Mus musculus Sacs – Sacsin

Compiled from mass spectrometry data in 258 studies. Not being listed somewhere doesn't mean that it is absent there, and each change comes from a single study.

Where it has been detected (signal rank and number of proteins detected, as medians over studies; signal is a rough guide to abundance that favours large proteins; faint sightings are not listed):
- thalamus — rank 530 of 8800 (1 study)
- Hoxb8-derived neutrophils — rank 490 of 3900 (1 study)
- 1-cell embryo — rank 400 of 2500 (1 study)
- cancer-associated fibroblasts — rank 610 of 5500 (1 study)
- Hoxb8-derived macrophages — rank 540 of 4300 (1 study)
- cortical GFP-negative cells — rank 630 of 3900 (2 studies, 380 to 880)
- ML-1 cells — rank 980 of 7000 (1 study)
- blood progenitor cells — rank 1200 of 8300 (1 study)
- Pfa1 embryonic fibroblasts — rank 600 of 1900 (1 study)
- diaphragm — rank 1100 of 6100 (1 study)
- reticulocytes — rank 750 of 2500 (1 study)
- kidney medullary cells — rank 1000 of 4200 (1 study)
- nucleus accumbens — rank 1200 of 5400 (1 study)
- dorsal root ganglion — rank 1400 of 7900 (3 studies, 690 to 3200)
- neural progenitor cells — rank 870 of 2400 (1 study)
- cortical cultures — rank 1200 of 4200 (1 study)
- Pfa1 cells — rank 1200 of 4100 (1 study)
- cortical astrocytes — rank 1600 of 6500 (1 study)
- embryo head — rank 1800 of 7400 (1 study)
- hippocampal neurons — rank 1800 of 8000 (1 study)
- somites — rank 1800 of 7500 (1 study)
- podocytes — rank 1800 of 7400 (1 study)
- naive CD4+ T cells — rank 1200 of 3100 (1 study)
- prefrontal cortex — rank 1600 of 5600 (4 studies, 590 to 2500)
- cortical neurons — rank 1600 of 6000 (5 studies, 710 to 2400)
- Hepa 1-6 cells — rank 1900 of 7800 (1 study)
- primary neurons — rank 2100 of 9200 (1 study)
- C2C12 myotubes — rank 1700 of 5300 (2 studies, 490 to 2800)
- spinal cord — rank 1300 of 3300 (3 studies, 750 to 1400)
- stomach — rank 2000 of 7100 (1 study)
- bone marrow inflammatory monocytes — rank 2000 of 6700 (1 study)
- large intestine — rank 2100 of 7300 (1 study)
- brain endothelial cells — rank 1900 of 5800 (2 studies, 1500 to 2300)
- cortico-hippocampal neurons — rank 1500 of 3800 (1 study)
- cortical neurons (Mus musculus with West Nile virus) — rank 1700 of 4800 (1 study)
- mIMCD-3 cells — rank 1700 of 4700 (1 study)
- midbrain — rank 1800 of 5100 (1 study)
- brain — rank 2000 of 5900 (30 studies, middle half 1100 to 2600)
- posterior presomitic mesoderm — rank 2200 of 7400 (1 study)
- cardiomyocytes — rank 2000 of 5800 (2 studies, 1200 to 2800)
- lung — rank 2600 of 9100 (3 studies, 2100 to 6100)
- cortical cultures (Mus musculus with Human alphaherpesvirus 1) — rank 1700 of 4100 (1 study)
- corpus callosum — rank 1900 of 5100 (2 studies, 1800 to 2100)
- Th2 cells — rank 2300 of 7200 (2 studies, 1200 to 3500)
- striatum — rank 2100 of 5700 (7 studies, 220 to 3200)
- MPC3 cells — rank 1400 of 2500 (1 study)
- frontal cortex — rank 2100 of 5400 (2 studies, 2100 to 2200)
- soleus muscle — rank 2000 of 5000 (3 studies, 1400 to 2800)
- heart — rank 2000 of 4700 (14 studies, middle half 1400 to 3100)
- fibroblasts — rank 2600 of 7900 (1 study)
- lymph node T cells — rank 2500 of 7000 (1 study)
- intestinal organoids — rank 2100 of 4600 (1 study)
- B cells — rank 2500 of 6800 (2 studies, 2400 to 2700)
- CD4+ T cells — rank 2600 of 7100 (3 studies, 1700 to 4000)
- induced regulatory T cells — rank 1900 of 3800 (1 study)
- oocytes — rank 1600 of 2600 (2 studies, 700 to 2500)
- pericytes — rank 2200 of 5000 (1 study)
- hippocampus — rank 2300 of 5100 (24 studies, middle half 1800 to 3000)
- Th17 cells — rank 2500 of 6000 (1 study)
- cerebral cortex — rank 2600 of 6700 (8 studies, middle half 2000 to 3900)
- bone marrow — rank 2800 of 7600 (2 studies, 2200 to 3400)
- quadriceps muscle — rank 2200 of 4700 (2 studies, 1200 to 3200)
- embryonic fibroblasts — rank 2700 of 6900 (11 studies, middle half 2200 to 3300)
- gonadal adipose tissue — rank 2600 of 6400 (1 study)
- NIH-3T3 cells — rank 2600 of 6200 (4 studies, 1200 to 4500)
- liver endothelial cells — rank 2100 of 4100 (1 study)
- heart left ventricle — rank 2300 of 4700 (2 studies, 2100 to 2500)
- ventral tegmental area — rank 1900 of 3200 (1 study)
- skin fibroblasts — rank 2500 of 5400 (1 study)
- dentate gyrus — rank 2400 of 4700 (1 study)
- NSC-34 cells — rank 2700 of 6300 (1 study)
- alveolar macrophages — rank 2200 of 4000 (1 study)
- bEnd.3 cells — rank 2500 of 5300 (2 studies, 1800 to 3200)
- lung fibroblasts — rank 2900 of 7100 (1 study)
- T cells — rank 2900 of 6500 (2 studies, 890 to 4800)
- neural stem cells — rank 2800 of 6200 (2 studies, 810 to 4800)
- hippocampal CA pyramidal cell layer — rank 2200 of 3800 (1 study)
- neocortex — rank 2600 of 5100 (1 study)
- B16-F10 cells — rank 3100 of 7400 (1 study)
- activated CD4+ T cells — rank 2600 of 4800 (1 study)
- N9 microglia — rank 3000 of 6300 (1 study)
- blastocyst — rank 2700 of 5200 (2 studies, 2500 to 2900)
- bone marrow pro/pre-B cells — rank 2400 of 4200 (1 study)
- C2C12 cells — rank 3200 of 7200 (1 study)
- spleen — rank 3300 of 7400 (4 studies, 2000 to 4700)
- muscle stem cells — rank 3200 of 6900 (1 study)
- anterior presomitic mesoderm — rank 3400 of 7500 (1 study)
- tenocytes — rank 3100 of 6200 (1 study)
- activated splenocytes — rank 2900 of 5000 (1 study)
- muscle — rank 2400 of 3500 (1 study)
- cerebellum — rank 3200 of 6300 (6 studies, 250 to 4200)
- microglia — rank 3300 of 6300 (3 studies, 2400 to 5100)
- subcutaneous white adipose tissue — rank 3300 of 6100 (1 study)
- dentate gyrus granule cell layer — rank 2600 of 3700 (1 study)
- sciatic nerve — rank 3600 of 7000 (3 studies, 2500 to 4000)
- colon — rank 4000 of 8700 (2 studies, 2900 to 5100)
- spinal cord neural stem cells — rank 3200 of 5400 (1 study)
- spleen B cells — rank 3200 of 5300 (1 study)
- E0771 cells — rank 3400 of 6000 (1 study)
- calvaria — rank 3000 of 4600 (1 study)
- embryonic stem cells — rank 3600 of 6000 (4 studies, 250 to 4800)
- primary myoblasts — rank 3600 of 6000 (1 study)
- CD8+ T cells — rank 4200 of 7700 (5 studies, 2900 to 5000)
- kidney tubules — rank 3900 of 6600 (1 study)
- skeletal muscle — rank 4000 of 6500 (3 studies, 660 to 4300)
- forebrain — rank 4300 of 7600 (1 study)
- small intestine — rank 4100 of 6900 (1 study)
- hypothalamus — rank 4100 of 6700 (4 studies, 2800 to 4900)
- cytotoxic T cells — rank 4100 of 6600 (3 studies, 2400 to 4200)
- cardiac outflow tract — rank 4000 of 6200 (1 study)
- leukemia stem cells — rank 3900 of 6100 (2 studies, 2200 to 5700)
- kidney glomerulus — rank 4800 of 8800 (1 study)
- IMG microglial cells — rank 4700 of 8100 (1 study)
- mini-oocytes — rank 4000 of 6000 (1 study)
- MIN6 cells — rank 4900 of 8300 (1 study)
- blood myeloid cells — rank 4100 of 6000 (1 study)
- bone marrow-derived macrophages — rank 4500 of 6500 (3 studies, 1300 to 4600)
- spinal cord macrophages — rank 5100 of 8400 (1 study)
- spermatogonia — rank 5100 of 7300 (1 study)
- thoracic aorta — rank 5400 of 7900 (1 study)

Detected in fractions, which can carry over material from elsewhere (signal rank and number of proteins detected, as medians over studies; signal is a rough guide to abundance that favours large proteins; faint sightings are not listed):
- brain, membranes — rank 280 of 4300 (2 studies, 210 to 360)
- cerebral cortex, synaptoneurosomes — rank 490 of 8600 (1 study)
- spinal cord, insoluble fraction — rank 350 of 3800 (1 study)
- dermal fibroblasts, culture medium — rank 120 of 440 (1 study)
- striatum, synaptic membranes — rank 330 of 3000 (1 study)
- T cells, extracellular vesicles — rank 160 of 620 (1 study)
- 8661 pancreatic cancer cells, culture medium — rank 520 of 2600 (1 study)
- brain and spinal cord, myelin — rank 800 of 4400 (1 study)
- 9091 pancreatic cancer cells, culture medium — rank 630 of 2700 (1 study)
- cancer-associated fibroblasts, culture medium — rank 800 of 3400 (1 study)
- brain endothelial cells, extracellular vesicles — rank 1000 of 4900 (1 study)
- heart left ventricle, soluble fraction — rank 1200 of 5500 (1 study)
- dermal microvascular endothelial cells, extracellular vesicles — rank 960 of 3300 (1 study)

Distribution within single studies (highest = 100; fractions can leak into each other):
- brain 100, liver 34, kidney 27
- liver 100, brain 79, kidney 74, heart 50, down to bone marrow 27
- dorsal spinal cord 100, dorsal root ganglion 75, sciatic nerve 19

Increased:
- anti-IgM + anti-CD40 + IL-4 (40 h) vs naive [B cells purified from lymph nodes of adult C57BL/6 mice]: 3.7× (n=3)
- anti-IgM + IL-4 (40 h) vs naive [B cells purified from lymph nodes of adult C57BL/6 mice]: 3.8× (n=3)
- CD3/CD28 stimulation for 48 h vs not stimulated, Foxk1 knockout [CD8+ T cells from wild-type mice]: 1.7× (n=4)
- medium from Atg7 knockout adipocytes vs medium from wild type adipocytes, both on high-fat diet [medium conditioned for 24 h by gonadal white adipose tissue adipocytes from high-fat-diet-fed mice]: 1.8× (n=4)
- old (24 months) vs young (3 months) [whole lung of C57BL/6 mice]: quantified only in old (n=4)
- 4F mini-oocytes (day 21) vs in vivo fully grown oocytes [oocyte-like cells (mini-oocytes) induced in culture from mouse embryonic stem cells vs fully grown oocytes collected from ovaries of mice]: 2× (n=3)
- 8F mini-oocytes (day 21) vs in vivo fully grown oocytes [oocyte-like cells (mini-oocytes) induced in culture from mouse embryonic stem cells vs fully grown oocytes collected from ovaries of mice]: 2.1× (n=3)
- cycloheximide vs control [mouse NIH/3T3 fibroblasts]: 1.5× (n=4)
- 8 weeks vs 4 weeks of age [spleen of C57BL/6J mice]: 4× (n=10)
- cold (5 °C) vs thermoneutral (30 °C), 3 weeks [subcutaneous white adipose tissue of male C57BL/6J mice]: 2.4× (n=5)

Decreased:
- Eif4a1 knockout vs wild type [splenic B cells from Cd23-cre mice activated for 24 h on CD40L-expressing feeder cells with IL-4]: quantified only in Control (n=3)
- LPS + IL-4 stimulation vs naive [primary B cells from mouse lymph nodes, activated in culture]: 2.6× (n=3)
- rapamycin vs no rapamycin, both with anti-IgM + anti-CD40 + IL-4 [primary B cells from mouse lymph nodes, activated in culture]: 2.6× (n=3)
- MYCi361 vs untreated, both activated [primary B cells from mouse lymph nodes]: 2.3× (n=3)
- LPS and IL-4 (24 h) vs naive [CD19+ B cells sorted from lymph nodes of adult C57BL/6 mice]: 1.6× (n=3)
- leukemia with heterozygous mutant IL7R vs control pro/pre-B cells [sorted CD45-intermediate B220-intermediate IgM-negative pro- and pre-B cell precursors from bone marrow of mice]: 2.1× (n=3)
- lysolecithin lesion at 14 dpi vs no injection [corpus callosum of mice]: 1.5× (n=5)
- Lonp1 siRNA knockdown (48 h) vs non-targeting siRNA [immortalized mouse embryonic fibroblasts]: quantified only in control (n=3)
- Clpp knockout plus Lonp1 knockdown vs control [immortalized mouse embryonic fibroblasts]: quantified only in control (n=3)
- heterozygous Chchd10 mutant knock-in vs wild type [heart tissue of mice]: 1.3× (n=4)
- IgE and IL-4 vs untreated [cultured primary mouse mast cells]: 1.6× (n=4)
- morula vs 8-cell embryo [mouse oocytes and preimplantation embryos]: 1.8× (n=3)
- spared nerve injury vs sham surgery, 14 days after [sciatic nerve of 4-week-old male mice]: 1.5× (n=6)

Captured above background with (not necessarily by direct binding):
- anti-RBM5 mouse antibody pull-down vs no-antibody control, R6/2 model [brain tissue of wild-type and R6/2 Huntington's disease model mice, co-immunoprecipitation]: quantified only in HD RBM5 mouse Ab (n=4)
- anti-GR pull-down vs IgG pull-down, in wild-type cells [anti-GR ChIP pull-downs from mouse embryonic fibroblasts]: quantified only in wild-type GR (n=3)
- TRF2 ChIP vs IgG ChIP [ChIP pull-downs of crosslinked chromatin from mouse R1E embryonic stem cells]: quantified only in TRF2 ChIP (n=4)
- anti-JARID2 IP vs IgG control IP [immunoprecipitations from nuclear extracts of mouse E14 embryonic stem cells]: quantified only in JARID2 WT (n=3)

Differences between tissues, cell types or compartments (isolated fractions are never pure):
- kidney vs brain [Mus musculus]: 3.7× lower (n=2)
- liver vs brain [Mus musculus]: 3× lower (n=2)

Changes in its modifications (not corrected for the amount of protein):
- S1781 phosphorylation (Q9JLC8): TrkC D240A;D242A knock-in vs wild type [cortex of 4-6 week-old mice]: 1.3× higher (n=4)
- S2513 phosphorylation (Q9JLC8): 4OHT induction of cRAF-ErT2 (2 h) vs non-induced, both with DMSO [Erk1-knockout, Erk2-null mouse embryonic stem cells expressing analogue-sensitive Erk2 Q103A and inducible cRAF-ErT2]: 1.6× higher (n=3)
- S4266 phosphorylation (Q9JLC8): ruxolitinib and EPO vs EPO alone, wild-type JAK2 [mouse Ba/F3 pro-B cells expressing JAK2]: quantified only in WT EPO (n=4)
- T4263 phosphorylation (Q9JLC8): ruxolitinib and EPO vs EPO alone, wild-type JAK2 [mouse Ba/F3 pro-B cells expressing JAK2]: quantified only in WT EPO (n=4)